**ZNF579, Zinc finger protein 579, Homo sapiens**

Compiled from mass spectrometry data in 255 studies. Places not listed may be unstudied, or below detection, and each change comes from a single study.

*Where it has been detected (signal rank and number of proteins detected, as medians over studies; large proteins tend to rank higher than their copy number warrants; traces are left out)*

Merkel cell carcinoma xenograft tumor (Homo sapiens with Mus musculus) — rank 1400 of 11000 (1 study)
D283 Med cells — rank 1600 of 9600 (1 study)
OECM-1 cells — rank 1400 of 6700 (1 study)
diffuse intrinsic pontine glioma cells — rank 860 of 1200 (1 study)
QBI-293 cells — rank 2000 of 7000 (1 study)
DAOY cells — rank 2100 of 7000 (1 study)
iPSC-derived neural cells — rank 2300 of 8300 (1 study)
LS180 cells — rank 2700 of 11000 (1 study)
neurons — rank 2100 of 5800 (1 study)
skin fibroblasts — rank 2400 of 7300 (2 studies, 1500 to 3300)
double-positive cells — rank 2300 of 5800 (1 study)
neural progenitor cells — rank 2600 of 7300 (3 studies, 2600 to 3600)
medulloblastoma tumor — rank 2800 of 8300 (1 study)
melanoma cells — rank 2600 of 7400 (1 study)
EBC-1 cells — rank 2600 of 7100 (1 study)
cancer cell lines — rank 2700 of 7300 (1 study)
induced hepatocytes — rank 2500 of 5900 (1 study)
92-1 cells — rank 1800 of 2900 (1 study)
VL-17A cells — rank 2600 of 6100 (1 study)
iPSC-derived neurons — rank 3000 of 7500 (4 studies, 2000 to 4100)
cortical plate — rank 1800 of 2600 (1 study)
ventricular zone — rank 1800 of 2600 (1 study)
MDA-MB-468 cells — rank 3700 of 11000 (1 study)
neural stem cells — rank 3300 of 8400 (2 studies, 2300 to 4300)
AML cells — rank 3000 of 6600 (1 study)
pancreatic cancer cell lines — rank 2200 of 3500 (1 study)
BJ-5ta cells — rank 3000 of 6400 (1 study)
fibroblasts — rank 3300 of 7600 (1 study)
medulloblastoma — rank 3400 of 7700 (2 studies, 2700 to 4000)
brain endothelial cells — rank 3500 of 8500 (1 study)
lung endothelial cells — rank 3500 of 8500 (1 study)
aortic endothelial cells — rank 3600 of 8600 (1 study)
lentoid bodies — rank 3600 of 8700 (1 study)
glioma stem cells — rank 3600 of 8500 (2 studies, 2300 to 4800)
BLM cells — rank 3400 of 7700 (1 study)
choroid plexus organoids — rank 3100 of 6300 (1 study)
BT-474 cells — rank 3300 of 7300 (2 studies, 3000 to 3700)
A549 cells — rank 3300 of 7300 (13 studies, middle half 2700 to 4100)
RKO cells — rank 3300 of 7300 (3 studies, 1500 to 3800)
THP-1 macrophages — rank 2900 of 5600 (1 study)
A549-ACE2 cells (Homo sapiens with Severe acute respiratory syndrome-related coronavirus) — rank 3000 of 5700 (1 study)
A549-ACE2 cells — rank 3000 of 6000 (2 studies, 2600 to 3500)
brain organoids (Homo sapiens with Oropouche virus) — rank 2800 of 5200 (1 study)
liver endothelial cells — rank 3600 of 8400 (1 study)
A549-ACE2 cells (Homo sapiens with Severe acute respiratory syndrome coronavirus 2) — rank 3000 of 6000 (2 studies, 2700 to 3400)
KM12C cells — rank 3300 of 6800 (1 study)
cardiac endothelial cells — rank 3700 of 8400 (1 study)
A2780 cells — rank 3500 of 7600 (2 studies, 2900 to 4000)
iPSC-derived cardiomyocytes — rank 3200 of 6500 (3 studies, 2800 to 3600)
telencephalic organoids — rank 3100 of 5900 (1 study)
kidney endothelial cells — rank 3700 of 8500 (1 study)
A549 cells (Homo sapiens with Influenza A virus) — rank 3400 of 7100 (2 studies, 3000 to 3900)
iPSC-derived retinal pigment epithelium — rank 3600 of 7600 (1 study)
Hep3B2.1-7 cells — rank 3400 of 6600 (1 study)
SK-N-SH cells (Homo sapiens with Severe acute respiratory syndrome coronavirus 2) — rank 2800 of 4600 (1 study)
blood outgrowth endothelial cells — rank 3800 of 8300 (1 study)
pluripotent stem cell-derived neurons — rank 2700 of 4100 (1 study)
iPSC-derived astrocytes — rank 3500 of 6900 (3 studies, 3200 to 4000)
MD55A3 cells — rank 3700 of 7700 (1 study)
SW480 cells — rank 3600 of 6900 (5 studies, 2800 to 5700)
induced neurons — rank 3800 of 7600 (3 studies, 2800 to 4500)
cerebral organoids — rank 3700 of 7200 (4 studies, 2400 to 4500)
OE33 cells — rank 3200 of 5500 (1 study)
HT-29 cells — rank 4200 of 9100 (3 studies, 3100 to 4900)
SK-MEL-147 cells — rank 3900 of 8000 (1 study)
KM12SM cells — rank 3600 of 6700 (1 study)
breast tumor — rank 2800 of 4100 (1 study)
HUVEC — rank 4200 of 8900 (2 studies, 2900 to 5500)
Huh7 cells — rank 4000 of 8200 (5 studies, 900 to 6300)
BT-549 cells — rank 3100 of 4800 (1 study)
T47D cells — rank 3100 of 4800 (1 study)
mesangial cells — rank 3700 of 6800 (1 study)
CD34+ hematopoietic stem/progenitor cells — rank 3800 of 7000 (1 study)
HK-2 cells (Homo sapiens with Severe acute respiratory syndrome coronavirus 2) — rank 3000 of 4300 (1 study)
endothelial colony forming cells — rank 4200 of 8300 (1 study)
MCF-7 cells — rank 3900 of 7300 (9 studies, middle half 3800 to 4600)
LGG275 astrocytoma cells — rank 3300 of 5300 (1 study)
A-498 cells — rank 3900 of 7400 (1 study)
lung adenocarcinoma cells — rank 3900 of 7100 (2 studies, 2500 to 5200)
HEK293T cells — rank 3900 of 7100 (13 studies, middle half 3300 to 4300)
PC-3 cells — rank 4000 of 7500 (4 studies, 2600 to 5500)
kidney tubular epithelial cells — rank 4400 of 9200 (1 study)
BE(2)-C cells — rank 4000 of 7400 (1 study)
mobilized peripheral blood CD34+ cells — rank 4200 of 8300 (1 study)
1321N1 cells — rank 4800 of 11000 (1 study)
ARPE-19 cells — rank 3800 of 6600 (2 studies, 2800 to 4700)
HCT116 cells — rank 4300 of 8300 (5 studies, 2900 to 4900)
PANC-1 cells — rank 4100 of 7800 (3 studies, 4100 to 5000)
NCI-H660 cells — rank 4600 of 9500 (1 study)
SH-SY5Y cells — rank 4300 of 8600 (8 studies, middle half 3700 to 4500)
A549 cells (Homo sapiens with Simian adenovirus Y25 with Severe acute respiratory syndrome coronavirus 2) — rank 3800 of 6400 (1 study)
HEK293 cells — rank 4000 of 7100 (22 studies, middle half 3100 to 4400)
MV4-11 cells — rank 3900 of 6600 (2 studies, 2500 to 5200)
THP-1 cells — rank 3800 of 6200 (2 studies, 3200 to 4300)
TEX cells — rank 3900 of 6800 (1 study)
hESC-derived organoids — rank 4000 of 7200 (1 study)
HAP1 cells — rank 4400 of 8600 (3 studies, 4300 to 5600)
TIG-3 cells — rank 3900 of 6700 (1 study)
N/TERT-1 keratinocytes — rank 4000 of 6900 (1 study)
H460 cells — rank 3900 of 6500 (1 study)
iPSC-derived midbrain progenitor cells — rank 4000 of 6700 (1 study)
skin tumor — rank 3900 of 6500 (1 study)
IMR-90 cells — rank 4300 of 7500 (1 study)
K029A cells — rank 3900 of 6300 (1 study)
mesenchymal stem cells — rank 4300 of 7500 (1 study)
renal proximal tubular epithelial cells — rank 4300 of 7500 (1 study)
bronchial epithelial cells (Homo sapiens with Severe acute respiratory syndrome coronavirus 2) — rank 3700 of 5400 (1 study)
embryonic stem cells — rank 4800 of 9000 (3 studies, 3900 to 4800)
liver sinusoidal endothelial cells — rank 4200 of 6800 (1 study)
NCI-H1975 cells — rank 4500 of 7900 (1 study)
renal proximal tubular epithelial cells (Homo sapiens with BK polyomavirus) — rank 4400 of 7500 (1 study)
VCaP cells — rank 4300 of 7100 (1 study)
U2OS cells — rank 4700 of 8700 (3 studies, 4700 to 5100)
embryoid bodies — rank 5000 of 9500 (1 study)
SNU-423 cells — rank 4100 of 6600 (1 study)
Ramos cells — rank 4200 of 6800 (1 study)
LPS141 cells — rank 4200 of 6600 (1 study)
bronchial epithelial cells (Homo sapiens with Severe acute respiratory syndrome-related coronavirus) — rank 3800 of 5400 (1 study)
Hs 578T cells — rank 3900 of 5800 (1 study)
MIA PaCa-2 cells — rank 4000 of 6100 (5 studies, 3000 to 4800)
HFFF-TERT fibroblasts (Homo sapiens with human cytomegalovirus) — rank 3900 of 5800 (1 study)
hTERT RPE-1 cells — rank 4600 of 7800 (2 studies, 4400 to 4800)
foreskin fibroblasts — rank 4900 of 9000 (1 study)
induced pluripotent stem cells — rank 4600 of 7900 (9 studies, middle half 3500 to 5000)
head and neck squamous cell carcinoma tumor — rank 5000 of 9200 (1 study)
MDA-MB-231 cells — rank 5100 of 9300 (5 studies, 3900 to 5800)
SW620 cells — rank 4500 of 7300 (2 studies, 3600 to 5400)
MAST109 cells — rank 4900 of 8700 (1 study)
DLD-1 cells — rank 5000 of 8900 (3 studies, 4200 to 5800)
articular chondrocytes — rank 4500 of 7200 (1 study)
leukemic stem/progenitor cells — rank 4700 of 7800 (1 study)
Jurkat cells — rank 4600 of 7500 (3 studies, 3900 to 5100)
iPSC-derived neuronal cells — rank 4700 of 7600 (1 study)
NCI-H2030 cells — rank 4300 of 6200 (1 study)
hepatic stellate cells — rank 4300 of 6400 (1 study)
lymphoma cell lines — rank 5200 of 9100 (1 study)
SK-N-BE(2) cells — rank 4500 of 6800 (2 studies, 3800 to 5200)
MCF10A cells — rank 4300 of 6300 (1 study)
ovarian tumor — rank 5200 of 8900 (1 study)
K562 cells — rank 4700 of 7300 (6 studies, 2100 to 5200)
proximal tubular epithelial cells — rank 4400 of 6400 (1 study)
U-87 MG cells — rank 4900 of 7900 (2 studies, 4200 to 5600)
KCNR cells — rank 5200 of 8700 (1 study)
prostate cancer cells — rank 5400 of 9600 (1 study)
urothelial cells (Homo sapiens with BK polyomavirus) — rank 4800 of 7500 (1 study)
SK-MEL-2 cells — rank 5000 of 8000 (1 study)
Mast97 cells — rank 5200 of 8700 (1 study)
iPSC-derived cardiac cells — rank 4600 of 6800 (1 study)
SK-MEL-28 cells — rank 5800 of 11000 (1 study)
LNCaP cells — rank 4900 of 7700 (2 studies, 4500 to 5300)
MEG-01 cells — rank 4800 of 7300 (2 studies, 4700 to 4800)
T-REx-293 cells — rank 5300 of 8900 (1 study)
Calu-3 cells — rank 4800 of 7400 (1 study)
pericytes (Homo sapiens with Severe acute respiratory syndrome coronavirus 2) — rank 4500 of 6500 (1 study)
urothelial cells — rank 4900 of 7500 (1 study)
A431 cells — rank 5000 of 7900 (1 study)
HaCaT cells — rank 5400 of 9000 (2 studies, 4800 to 5900)
MEL202 R625G-DEG cells — rank 5000 of 7900 (1 study)
HaCaT cells (Homo sapiens with Human alphaherpesvirus 1) — rank 4600 of 6600 (1 study)
EA.hy926 cells — rank 5000 of 7900 (2 studies, 4500 to 5600)
glioblastoma cells — rank 4800 of 7200 (1 study)
RC-K8 cells — rank 5100 of 7800 (1 study)
HepG2 cells — rank 5200 of 8200 (4 studies, 5000 to 5500)
SEM cells — rank 5200 of 8100 (1 study)
PSN1 cells — rank 5500 of 8900 (1 study)
Calu-3 cells (Homo sapiens with Severe acute respiratory syndrome coronavirus 2) — rank 5000 of 7400 (1 study)
HT-1080 cells — rank 5400 of 8500 (2 studies, 5200 to 5600)
TT cells — rank 5400 of 8100 (1 study)
KYSE-270 cells — rank 5600 of 8300 (1 study)
trophectoderm-like cells — rank 5900 of 8600 (1 study)

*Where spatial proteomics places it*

nucleus — NCI-H1568 cells, NCI-H1975 cells, NCI-H2009 cells, NCI-H727 cells, Flp-In 293 cells, HEK293 cells
nucleosol — HCC827 cells, MCF7 cells, NCI-H322 cells

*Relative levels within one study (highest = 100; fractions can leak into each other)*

bone cancer cell lines 100, soft tissue cancer cell lines 78, prostate cancer cell lines 78, ovary cancer cell lines 77, down to biliary tract cancer cell lines 33
MDA-MB-157 cells 100, MCF7 cells 88, HCC1143 cells 85, CAL-51 cells 81, down to T47D cells 55
HEK293T cells 100, SK-N-AS cells 88, Jurkat cells 65, CAL-33 cells 35
SNU-182 cells 100, HuH-6 cells 79, HLF cells 79, Hep3B cells 70, down to SNU-387 cells 1
BLM cells 100, MCF7 cells 88, SK-MEL-147 cells 75, LPS141 cells 74, down to K562 cells 31
SNU-182 cells 100, Huh-6 cells 79, HLF cells 78, Hep3B cells 71, down to SNU-387 cells 1

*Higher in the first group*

PR8 wild-type influenza A virus infection vs mock [human A549 cells]: 1.5× (n=6)
NS1 G184R vs NS1 G184 virus (dsRNA-binding mutant, F103/M106 background) [human A549 cells]: 3.1× (n=6)
day 25 vs day 0 of differentiation [human cerebral organoids derived from stem cells]: 2× (n=4)
14 days of differentiation (PBS) vs undifferentiated [human neural stem cells differentiated in culture for 14 days vs human neural stem cells in culture]: 1.5× (n=3)
doxycycline-induced EWSR1-FLI1 knockdown vs untreated [human EW-22 Ewing sarcoma cells with doxycycline-inducible EWSR1-FLI1 shRNA]: 1.9× (n=3)
hypoxia (1% O2, 1 week) vs normoxia (21% O2) [human HEK293 wild-type cells]: 1.8× (n=3)
cysteine-free medium vs complete medium (24 h) [human HEK293T cells]: 1.8× (n=4)
narciclasine (24 h) vs DMSO [human HMC3 microglial cells]: 2.1× (n=3)
Torin2 (24 h) vs DMSO [human HMC3 microglial cells]: 1.6× (n=3)
25 µM mitragynine (24 h) vs DMSO vehicle [human HT-29 colorectal adenocarcinoma cells]: 1.8× (n=5)
50 µM mitragynine (24 h) vs DMSO vehicle [human HT-29 colorectal adenocarcinoma cells]: 2.2× (n=5)
MERS-CoV infection (24 h) vs mock [human Huh7 hepatoma cells]: 1.4× (n=3)
Ngn2-induced neurons (18 days) vs hiPSCs [human hiPSC-derived Ngn2-induced neurons vs human hiPSCs]: 2.3× (n=2)
day 7 of neuronal induction vs undifferentiated iPSCs [human iPSC-derived cells carrying doxycycline-inducible NGN2, cultured feeder-free]: 3× (n=3)
day 14 of neuronal induction vs undifferentiated iPSCs [human iPSC-derived cells carrying doxycycline-inducible NGN2, cultured feeder-free]: 2.9× (n=3)
iPSC 201B7 vs parental dermal fibroblasts [human induced pluripotent stem cells 201B7 vs human dermal fibroblasts HDF1388 in culture]: 2.6× (n=3)
day 5 vs day 0 of doxycycline-induced NGN3 differentiation [human NGN3-inducible iPSC-derived neurons (NGN3m line) differentiated in culture]: 1.7× (n=3)
day 5 vs day 3 of doxycycline-induced NGN3 differentiation [human NGN3-inducible iPSC-derived neurons (NGN3m line) differentiated in culture]: quantified only in Day 5 (n=3)
day 7 of differentiation vs day 0 iPSCs [human Ff-I01 iPSCs differentiated into hepatocyte-like cells in 2D culture]: 1.7× (n=3)
day 11 of differentiation vs day 0 iPSCs [human Ff-I01 iPSCs differentiated into hepatocyte-like cells in 2D culture]: 1.4× (n=3)
differentiation day 1 (24 h) vs proliferating myoblasts (day -1) [immortalized human KM155C25 skeletal muscle satellite cells]: 1.3× (n=3)
large cell neuroendocrine carcinoma vs adenocarcinoma [early-stage non-small cell lung cancer tumours]: 1.3× (n=10)
long-term estrogen-deprived (LTED) vs parental, both serum-starved and unstimulated [human MCF7 breast cancer cells]: 1.5× (n=3)
ALKAL2 with lorlatinib vs ALKAL2 alone, 24 h [human NB1 neuroblastoma cells]: 1.4× (n=2)
5 uM brequinar (24 h) vs DMSO [human PaTu-8988T pancreatic cancer cells]: 1.3× (n=3)
doxycycline-induced EWSR1-FLI1 knockdown vs untreated [human RD-ES Ewing sarcoma cells with doxycycline-inducible EWSR1-FLI1 shRNA]: 1.7× (n=3)
differentiated vs undifferentiated, wild type [human SH-SY5Y neuroblastoma cells]: 5.8× (n=3)

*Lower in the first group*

differentiated cells vs stem cells [differentiated epithelial cells of human colon organoids grown in vitro vs stem cells of human colon organoids grown in vitro]: 1.6× (n=3)
5 µM FRB44 vs untreated [patient-derived GNS166 glioma stem cells cultured as adherent neural stem cell cultures]: 1.8× (n=4)
5 µM FRB56 vs untreated [patient-derived GNS166 glioma stem cells cultured as adherent neural stem cell cultures]: 1.6× (n=4)
MG132 vs DMSO in cysteine-free medium [human HEK293T cells]: 1.7× (n=4)
14 days on 2D polystyrene vs day 0 [CD34-positive hematopoietic stem cells from mobilized peripheral blood of healthy donors, expanded in vitro]: 1.8× (n=4)
14 days on 3D PDMS scaffolds vs day 0 [CD34-positive hematopoietic stem cells from mobilized peripheral blood of healthy donors, expanded in vitro]: 2.3× (n=4)
venetoclax-azacitidine resistant subline vs parental [human HL-60 acute myeloid leukemia cells]: quantified only in parental (n=4)
replicative senescent vs proliferative, both ATP-supplemented [NP-40-insoluble fraction of human IMR90 lung fibroblasts]: 1.6× (n=4)
induced hepatocytes vs iPSCs, both control [induced hepatocytes differentiated from human iPSCs in culture vs human induced pluripotent stem cells]: 1.5× (n=5)
10-fold excess cysteine vs complete medium (24 h) [human K562 cells]: 1.7× (n=4)
radioresistant OE33R vs parental radiosensitive OE33P [human OE33 oesophageal adenocarcinoma cells]: 2.1× (n=4)
JWJ-01-306 (5 days) vs DMSO [human pancreatic ductal adenocarcinoma cells]: 1.6× (n=3)
rosiglitazone vs DMSO (8 days) [in vitro differentiated human SGBS adipocytes]: 1.5× (n=3)
aging vs control [human WI-38 fibroblast cells]: 1.8×

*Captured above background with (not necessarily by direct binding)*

3xFLAG-DIDO1 pull-down vs empty vector [anti-FLAG pull-downs from human HEK293T cells transiently transfected with 3xFLAG constructs]: quantified only in DIDO1 (n=3)
3xFLAG-DIDO2 pull-down vs empty vector [anti-FLAG pull-downs from human HEK293T cells transiently transfected with 3xFLAG constructs]: quantified only in DIDO2 (n=3)
3xFLAG-DIDO3 pull-down vs empty vector [anti-FLAG pull-downs from human HEK293T cells transiently transfected with 3xFLAG constructs]: quantified only in DIDO3 (n=3)
3xFLAG-DIDO3 ΔSPOC pull-down vs empty vector [anti-FLAG pull-downs from human HEK293T cells transiently transfected with 3xFLAG constructs]: quantified only in DIDO3 ΔSPOC (n=3)
anti-SUMO2/3 IP vs control IgG IP, in wild-type cells [immunoprecipitates from human U2OS cells]: quantified only in WT SUMO2/3 IP (n=3)
anti-SUMO2/3 IP vs control IgG IP, in SENP3 knockout cells [immunoprecipitates from human U2OS cells]: quantified only in KO SUMO2/3 IP (n=3)

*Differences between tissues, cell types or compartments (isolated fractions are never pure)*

blood outgrowth endothelial cells vs umbilical vein endothelial cells, both untreated [Homo sapiens]: 1.5× lower (n=3)
FOXJ1-positive vs FOXJ1-negative epithelium [laser-microdissected epithelial cells from human fallopian tube lesions and high-grade serous carcinoma]: 1.5× lower (n=25)
nuclear fraction vs cytoplasmic fraction [Homo sapiens HEK293F cells]: 3.1× higher (n=4)
neurites vs somata, wild-type ZNF804A [Homo sapiens iPSC-derived cortical neurons]: 2.7× lower (n=5)
nucleus vs cytosol [human neural stem cells]: 1.6× higher (n=4)

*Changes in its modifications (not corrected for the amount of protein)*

S194 phosphorylation (Q8NAF0): activation for 6 h vs unstimulated [human Jurkat T cells]: 2.3× lower (n=3)
S196 phosphorylation (Q8NAF0): cisplatin for 24 h vs untreated, V5 control cells [human OVCAR5 ovarian cancer cells]: quantified only in V5 cisplatin 24h (n=4)
S407 phosphorylation (Q8NAF0): copanlisib plus subasumstat (24 h) vs vehicle control (24 h) [human pancreatic ductal adenocarcinoma cells]: 3× lower (n=3)
S483 phosphorylation (Q8NAF0): cisplatin for 24 h vs untreated, V5-CT45 cells [human OVCAR5 ovarian cancer cells]: 2.1× lower (n=4)
S483 phosphorylation (Q8NAF0): 2 µM rosiglitazone vs solvent control [differentiated human SGBS adipocytes at day 12]: 29× higher (n=4)
S483 phosphorylation (Q8NAF0): LB-100 (4 µM, 12 h) vs untreated [human SW-480 colorectal adenocarcinoma cells]: 1.6× lower (n=4)